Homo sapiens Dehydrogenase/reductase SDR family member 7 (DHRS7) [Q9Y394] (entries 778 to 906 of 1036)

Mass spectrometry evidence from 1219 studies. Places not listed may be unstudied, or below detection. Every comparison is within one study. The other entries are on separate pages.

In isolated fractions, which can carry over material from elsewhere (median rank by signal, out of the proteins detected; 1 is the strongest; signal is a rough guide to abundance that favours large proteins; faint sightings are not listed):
- HCT116 cells, mitochondria	rank 790 of 2700 (1 study)
- HCT116 cells, nucleus	rank 1100 of 4700 (1 study)
- HEK293T cells, mitochondria	rank 840 of 2900 (1 study)
- pancreatic cancer cell lines, nucleus	rank 840 of 2800 (1 study)
- HEK293F cells, cytoplasm	rank 1200 of 5700 (1 study)
- liver, low-speed pellet	rank 1000 of 3600 (1 study)
- kidney organoids, cellular fraction	rank 1100 of 4100 (1 study)
- HEK293T cells, microsomes	rank 1400 of 5600 (1 study)
- fibroblasts, organelles	rank 1500 of 6700 (1 study)
- NGP cells, plasma membrane	rank 1400 of 5500 (1 study)
- foreskin fibroblasts, cytoplasm	rank 1500 of 5900 (1 study)
- fibroblasts, organelles (Homo sapiens with Murine respirovirus)	rank 1600 of 6700 (1 study)
- engineered vascular tissue, soluble extract	rank 2000 of 8100 (1 study)
- engineered vascular tissue, ECM-enriched extract (guanidine)	rank 2300 of 7800 (1 study)

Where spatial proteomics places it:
- endoplasmic reticulum	Flp-In 293 cells, MRC-5 cells, fibroblasts, HFFF2 cells, U2OS cells, HEK293 cells, THP-1 cells, CFBE41o- cells, A549 cells

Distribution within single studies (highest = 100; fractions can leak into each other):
- biliary tract cancer cell lines 100, upper aerodigestive tract cancer cell lines 85, prostate cancer cell lines 79, pleura cancer cell lines 67, down to haematopoietic and lymphoid cancer cell lines 25
- hCMEC/D3 cells crude membranes 100, hCMEC/D3 cells plasma membrane 89, HBMEC/ciB cells crude membranes 50, HBMEC/ciB cells plasma membrane 39
- HCC70 cells 100, MCF7 cells 71, SK-BR-3 cells 69, HCC1954 cells 68, down to BT-549 cells 42
- HCC2157 cells 100, SUM185PE cells 63, MDA-MB-453 cells 56, MDA-MB-231 cells 43, down to BT-549 cells 27
- hepatocytes 100, Kupffer cells 49, hepatic stellate cells 19, liver sinusoidal endothelial cells 2
- foreskin fibroblasts 100, induced pluripotent stem cells 57, embryoid bodies 57
- RKO cells 100, induced pluripotent stem cells 49, HT-29 cells 37
- foreskin fibroblasts 100, embryoid bodies 52, embryonic stem cells 49
- foreskin fibroblasts 100, embryoid bodies 60, embryonic stem cells 42
- PLB-985 cells 100, HL-60 cells 87, ME-1 cells 64, KG-1a cells 61, down to OCI-AML3 cells 5
- SK-MEL-3 cells 100, SH-4 cells 88, SK-MEL-1 cells 72, RPMI-7951 cells 47, down to A375 cells 14
- TALL-104 cells 100, BE-13 cells 88, PEER cells 71, HPB-ALL cells 65, down to P12-ICHIKAWA cells 18
- COR-L24 cells 100, TT cells 45, KYSE-270 cells 30, SU.86.86 cells 26
- foreskin fibroblasts 100, embryonic stem cells 44
- lung alveoli 100, mature scar 61, fibroblastic foci 50
- SK-N-AS cells 100, CAL-33 cells 70, Jurkat cells 63, HEK293T cells 39
- U2OS cells 100, HCT116 cells 57, HEK293T cells 53, RPE1 cells 39
- HuH-1 cells 100, Huh7 cells 95, Hep3B cells 75, SNU-387 cells 52, down to PH5CH hepatocytes 17
- NCI-H2030 cells 100, MCF7 cells 70, LPS141 cells 56, NCI-H1975 cells 51, down to K562 cells 17
- Panc 10.05 cells 100, MIA PaCa-2 cells 51, PANC-1 cells 41, HPAC cells 30, down to AsPC-1 cells 16
- LNCaP cells 100, RKO cells 23, Jurkat cells 22, U2OS cells 20, down to K562 cells 6
- HuH-1 cells 100, Huh7 cells 94, Hep3B cells 75, SNU-387 cells 52, down to PH5CM-LTb1 cells 14
- astrocytes 100, GIN8 cells 63, GIN31 cells 56, GIN28 cells 31
- astrocytes membranes 100, GIN8 cells membranes 97, GIN31 cells membranes 97, GIN28 cells membranes 36
- CaOV3 cells 100, NIH:OVCAR-3 cells 74, SK-OV-3 cells 53, JHOC-5 cells 43, down to OVSAHO cells 9
- NOMO-1 cells 100, MOLM-16 cells 28, K562 cells 24
- MCF10A cells 100, MDA-MB-231 cells 18, BT-549 cells 1
- fractions of HEK293T cells: REEP5-positive ER membrane vesicles 100, microsomes 11, whole 6
- fractions of HEK293T cells: SEC61b-positive ER membrane vesicles 100, microsomes 19, whole 9
- fractions of MDA-MB-231 cells: motile vesicles 100, large extracellular vesicles 70, blebbisomes 69, small extracellular vesicles 7

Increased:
- 6 Gy irradiation (48 h) vs untreated, in PBRM1 knockout cells [human 1BR3-hTERT immortalized fibroblasts]: 1.6-fold (n=2)
- riboflavin-deficient vs 1 µM riboflavin medium, 144 h [human A375 melanoma cells]: 1.7-fold (n=5)
- actinomycin D + nutlin-3a vs untreated [human A549 lung carcinoma cells (lysate)]: 38-fold (n=3)
- RTCB knockout vs non-targeting control, both pre-treated with interferon alpha [human A549 lung adenocarcinoma cells pre-treated with interferon alpha]: 1.6-fold (n=4)
- cisplatin vs dimethylformamide vehicle [human A549 lung carcinoma cells]: 1.7-fold (n=5)
- doxycycline-induced EWSR1-FLI1 knockdown vs untreated [human A673 Ewing sarcoma cells with doxycycline-inducible EWSR1-FLI1 shRNA]: 1.8-fold (n=3)
- osteogenic induction for 14 days vs growth medium (day 0), mock control cells [human ASC/TERT1 adipose-derived mesenchymal stem cells carrying an empty vector]: 2.8-fold (n=3)
- adipogenic differentiation (14 days) vs undifferentiated [human bone marrow-derived mesenchymal stromal cells expanded in culture]: 2.3-fold (n=5)
- 20 µM E2 vs untreated [human BT474 breast cancer cells]: 1.6-fold (n=4)
- day 120 vs day 0 of differentiation [human cerebral organoids derived from stem cells]: 1.5-fold (n=4)
- Plasmax vs DMEM culture medium [human CRL-1620 brain cancer cells]: quantified only in Plasmax (n=3)
- Torin plus ATR inhibitor vs Torin alone [cultured human cells (FamC set)]: 1.4-fold (n=4)
- Torin plus ATR inhibitor vs Torin alone [cultured human cells (FamB set)]: 1.3-fold (n=4)
- STM METTL3 inhibitor vs DMSO [cultured human cells]: 1.6-fold (n=4)
- conversion into adipocyte-like cells vs non-converted fibroblasts [normal human dermal fibroblasts cultured in vitro]: 1.7-fold (n=6)
- embryoid body differentiation vs undifferentiated stem cells [embryoid bodies differentiated from human HS980 embryonic stem cells vs human HS980 embryonic stem cells]: 1.4-fold (n=3)
- toxic epidermal necrolysis vs healthy skin [pan-cytokeratin-positive keratinocytes laser-microdissected from FFPE skin biopsies of people]: 2.8-fold (n=5)
- Barrett's esophagus vs normal esophagus [esophageal biopsies from humans]: 2.3-fold (n=5)
- doxycycline-induced EWSR1-ERG knockdown vs untreated [human EW-3 Ewing sarcoma cells with doxycycline-inducible EWSR1-ERG shRNA]: 1.9-fold (n=3)
- 5 µM FRB44 vs untreated [patient-derived GNS166 glioma stem cells cultured as adherent neural stem cell cultures]: 1.7-fold (n=4)
- YRDC knockdown vs control knockdown, both in high threonine medium [human GSC456 glioblastoma stem cells]: 1.5-fold (n=4)
- miR-195-5p mimic vs negative control mimic [human HCT116 colorectal cancer cells]: 1.7-fold (n=3)
- E326K GCase overexpression vs empty vector [human Flp-In T-REx HEK293 cells inducibly expressing V5-FLAG-tagged GCase or empty vector]: 1.7-fold (n=2)
- MRPS27 knockout vs wild type [human HEK293 cells]: 1.7-fold (n=4)
- MRPS31 knockout vs wild type [human HEK293 cells]: 1.7-fold (n=4)
- chronic heat stress 39 °C for 4 days vs 37 °C, wild type [human HEK293T cells]: 1.7-fold (n=3)
- chronic heat stress 39 °C for 4 days vs 37 °C, Hsp90α knockout [human HEK293T cells]: 1.9-fold (n=3)
- chronic heat stress 39 °C for 4 days vs 37 °C, Hsp90β knockout [human HEK293T cells]: 1.9-fold (n=3)
- cysteine-free medium vs complete medium (24 h) [human HEK293T cells]: 1.9-fold (n=4)
- MG132 vs DMSO in complete medium [human HEK293T cells]: 1.7-fold (n=4)
- MG132 vs DMSO in cysteine-free medium [human HEK293T cells]: 3-fold (n=4)
- 14 days on 2D polystyrene vs day 0 [CD34-positive hematopoietic stem cells from mobilized peripheral blood of healthy donors, expanded in vitro]: 2.2-fold (n=4)
- 14 days on 3D PDMS scaffolds vs day 0 [CD34-positive hematopoietic stem cells from mobilized peripheral blood of healthy donors, expanded in vitro]: 2.1-fold (n=4)
- day 12 of HC3X differentiation vs day 0 undifferentiated [human induced pluripotent stem cells undergoing hepatogenic differentiation]: 7.9-fold (n=4)
- day 20 of HC3X differentiation vs day 0 undifferentiated [human induced pluripotent stem cells undergoing hepatogenic differentiation]: 20-fold (n=4)
- HCMV infection (72 h) vs mock, in wild-type cells [human HFF-1 foreskin fibroblasts]: 1.6-fold (n=4)
- HCMV infection (72 h) vs mock, in ZAP knockout cells [human HFF-1 foreskin fibroblasts]: 1.6-fold (n=4)
- RSL3 vs vehicle (DMSO) [human HT-1080 fibrosarcoma cells]: 1.3-fold (n=3)
- PHD2 and GSTP1 double knockout vs control [human HT29 colorectal cancer cells]: 1.6-fold (n=3)
- MERS-CoV infection (24 h) vs mock [human Huh7 hepatoma cells]: 1.4-fold (n=3)
- replicative senescent vs proliferative [NP-40-soluble fraction of human IMR90 lung fibroblasts]: 1.6-fold (n=4)
- replicative senescent vs proliferative, both ATP-supplemented [NP-40-soluble fraction of human IMR90 lung fibroblasts]: 1.5-fold (n=4)
- Inflachromene (5 days) vs untreated [proliferative early-passage human IMR90 lung fibroblasts]: 2.5-fold (n=3)
- hydrogen peroxide (2 h, lysed 24 h later) vs untreated [proliferative early-passage human IMR90 lung fibroblasts]: 1.7-fold (n=3)
- induced hepatocytes vs iPSCs, both control [induced hepatocytes differentiated from human iPSCs in culture vs human induced pluripotent stem cells]: 4-fold (n=5)
- Ngn2-induced neurons (18 days) vs hiPSCs [human hiPSC-derived Ngn2-induced neurons vs human hiPSCs]: 4.2-fold (n=2)
- day 8 vs day 0 of neuronal differentiation [H9 human embryonic stem cells differentiating into induced neurons by NGN2 induction]: 1.5-fold (n=2)
- day 10 vs day 0 of neuronal differentiation [H9 human embryonic stem cells differentiating into induced neurons by NGN2 induction]: 1.9-fold (n=2)
- day 12 vs day 0 of neuronal differentiation [H9 human embryonic stem cells differentiating into induced neurons by NGN2 induction]: 2-fold (n=2)
- FAM134A/B/C triple knockout vs wild type [day-12 induced neurons derived from human H9 embryonic stem cells]: 1.3-fold (n=3); this study has 3 more such comparisons
- 9 days of differentiation vs undifferentiated iPSCs [human iPSC-derived NGN2-induced glial-free excitatory neurons (igNeurons) differentiated from iPSCs]: 5.2-fold (n=3)
- day 40 neurons vs undifferentiated iPSCs [human iPSC-derived NGN2-induced glial-free excitatory neurons (igNeurons) differentiated from iPSCs]: 3.9-fold (n=3)
- ATG12 knockout vs wild type [human H9 embryonic stem cell-derived induced neurons at day 20 of differentiation]: 1.4-fold (n=4)
- day 7 of neuronal induction vs undifferentiated iPSCs [human iPSC-derived cells carrying doxycycline-inducible NGN2, cultured feeder-free]: 3.4-fold (n=3)
- day 14 of neuronal induction vs undifferentiated iPSCs [human iPSC-derived cells carrying doxycycline-inducible NGN2, cultured feeder-free]: 3.8-fold (n=3)
- aneurysm tissue without thrombus vs control aorta [infrarenal abdominal aorta tissue from human adults]: 1.7-fold (n=5)
- iPSC-derived endothelial cells (day 21) vs undifferentiated iPSCs [human iPSC-derived endothelial cells vs human induced pluripotent stem cells]: 2.7-fold (n=3)
- day 17 of differentiation vs day 0 [human induced pluripotent stem cells differentiated into keratinocytes in culture]: 3.5-fold (n=5)
- day 7 of neuronal differentiation vs undifferentiated iPSCs [human KOLF2.1J iPSCs differentiated into neurons in culture]: 2.6-fold (n=5)
- day 10 of neuronal differentiation vs undifferentiated iPSCs [human KOLF2.1J iPSCs differentiated into neurons in culture]: 2.8-fold (n=5)
- day 14 of neuronal differentiation vs undifferentiated iPSCs [human KOLF2.1J iPSCs differentiated into neurons in culture]: 3.3-fold (n=5)
- day 21 of neuronal differentiation vs undifferentiated iPSCs [human KOLF2.1J iPSCs differentiated into neurons in culture]: 4-fold (n=5)
- day 28 of neuronal differentiation vs undifferentiated iPSCs [human KOLF2.1J iPSCs differentiated into neurons in culture]: 3.4-fold (n=5)
- day 3 vs day 0 of doxycycline-induced NGN3 differentiation [human NGN3-inducible iPSC-derived neurons (NGN3m line) differentiated in culture]: 2.5-fold (n=3)
- day 5 vs day 0 of doxycycline-induced NGN3 differentiation [human NGN3-inducible iPSC-derived neurons (NGN3m line) differentiated in culture]: 6.2-fold (n=3)
- day 5 vs day 3 of doxycycline-induced NGN3 differentiation [human NGN3-inducible iPSC-derived neurons (NGN3m line) differentiated in culture]: 2.5-fold (n=3)
- day 4 of differentiation vs day 0 iPSCs [human Ff-I01 iPSCs differentiated into hepatocyte-like cells in 2D culture]: 3.1-fold (n=2)
- day 7 of differentiation vs day 0 iPSCs [human Ff-I01 iPSCs differentiated into hepatocyte-like cells in 2D culture]: 5.2-fold (n=3)
- day 9 of differentiation vs day 0 iPSCs [human Ff-I01 iPSCs differentiated into hepatocyte-like cells in 2D culture]: 4.8-fold (n=3)
- day 11 of differentiation vs day 0 iPSCs [human Ff-I01 iPSCs differentiated into hepatocyte-like cells in 2D culture]: 5-fold (n=3); this study has 3 more such comparisons
- apical-out suspension culture vs Matrigel culture, both in differentiation medium for 6 days [human jejunal enteroids derived from adult stem cells]: 2.3-fold (n=4)
- erdafitinib-resistant vs parental [human JMSU1 bladder cancer cells]: 1.5-fold (n=3)
- imatinib-resistant ImR vs parental K562, both drug-free [human K562 chronic myeloid leukemia cells and their imatinib-resistant derivative ImR]: 1.7-fold (n=4)
- LIN28A overexpression vs empty vector [human K562 cells stably transduced with a lentiviral vector]: 1.4-fold (n=3)
- chromophobe renal cell carcinoma tumour vs adjacent healthy kidney tissue [adjacent non-tumour kidney tissue from patients with chromophobe renal cell carcinoma]: 9.2-fold (n=10)
- differentiation day 3 (72 h) vs proliferating myoblasts (day -1) [immortalized human KM155C25 skeletal muscle satellite cells]: 1.3-fold (n=3)
- differentiation day 4 (96 h) vs proliferating myoblasts (day -1) [immortalized human KM155C25 skeletal muscle satellite cells]: 1.4-fold (n=3)
- LNCaP prostate cancer cells vs benign RWPE-1 cells, both in MEM [human LNCaP prostate cancer cells vs human RWPE-1 benign prostate epithelial cells]: 4.8-fold (n=3)
- 10 nM R1881 vs ethanol vehicle [human LNCaP cells grown in charcoal-stripped serum medium]: 2.4-fold (n=3)
- fibrotic honeycomb airways vs non-fibrotic control airways [airway cells laser-microdissected from human lung tissue sections]: 2.3-fold (n=6)
- TGF-β1 (10 days) vs untreated [human MCF10A cells]: 1.4-fold (n=2)
- co-culture with neural progenitor cells vs spheroids alone [human MCF-7 breast cancer cells FACS-sorted from 3D spheroids]: 1.7-fold (n=4)
- STARD7 shRNA knockdown vs control shRNA [human MCF7 breast cancer cells]: 1.5-fold (n=3)
- palbociclib (7 days) vs DMSO, in serum-containing medium [human MDA-MB-231 breast cancer cells]: 2-fold (n=2)